# Hypsibius exemplaris BV898_09570 (Beta-hexosaminidase)

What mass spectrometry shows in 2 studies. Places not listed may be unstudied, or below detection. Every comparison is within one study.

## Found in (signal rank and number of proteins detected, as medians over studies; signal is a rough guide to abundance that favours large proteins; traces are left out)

whole body	#1300 of 2000 (1 study)
whole organism	#1900 of 2700 (1 study)

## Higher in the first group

whole adult Hypsibius exemplaris tardigrades; 500 Gy gamma irradiation with 18 h recovery vs untreated: 2.9× (n=3)